# NDUFA2 – NADH dehydrogenase [ubiquinone] 1 alpha subcomplex subunit 2 in Bos taurus

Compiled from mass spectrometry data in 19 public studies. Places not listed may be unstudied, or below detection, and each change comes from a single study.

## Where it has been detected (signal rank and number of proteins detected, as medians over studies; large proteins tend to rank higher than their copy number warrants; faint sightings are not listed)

- sperm — #350 of 1700 (3 studies, 340 to 680)
- cumulus cells — #720 of 2100 (1 study)
- myoblasts — #1100 of 4800 (1 study)
- skeletal muscle — #510 of 940 (1 study)
- testis — #1300 of 4400 (1 study)
- cerebral cortex — #770 of 1200 (1 study)
- blastocyst — #1100 of 2200 (2 studies, 1100 to 1200)
- kidney — #1800 of 5200 (1 study)
- 4-6 cell embryo — #1000 of 1600 (1 study)
- anterior pituitary — #1800 of 3800 (1 study)
- rumen epithelium — #1700 of 3000 (1 study)
- arcuate nucleus — #2200 of 4300 (1 study)
- MDBK cells — #2000 of 3100 (1 study)
- MDBK cells (Bos taurus with Caprine alphaherpesvirus 1) — #2100 of 3100 (1 study)

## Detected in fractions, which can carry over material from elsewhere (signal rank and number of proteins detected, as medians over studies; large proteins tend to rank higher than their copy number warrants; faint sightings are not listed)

- heart, mitochondria — #31 of 3500 (1 study)
- retinal rod outer segment discs, membranes — #93 of 380 (1 study)
- rod outer segments, membranes — #330 of 2900 (1 study)

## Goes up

- primary bovine myoblast lines derived from skeletal muscle and expanded in culture | conventional differentiation medium vs undifferentiated myoblasts in myoblast medium | 1.7× (n=2)

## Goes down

- corpus luteum of German Fleckvieh dairy cows | pregnancy month >7 vs month 1-2 | 2.9× (n=8)